**High mobility group protein B1 (A0A8D0NNQ3), Sus scrofa**

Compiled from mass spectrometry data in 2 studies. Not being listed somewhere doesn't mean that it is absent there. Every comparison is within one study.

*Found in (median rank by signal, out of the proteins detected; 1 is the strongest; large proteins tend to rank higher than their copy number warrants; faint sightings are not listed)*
* vocal fold  no. 590 of 1600 (1 study)
* small intestine submucosa  no. 630 of 1300 (1 study)
* heart  no. 730 of 1400 (1 study)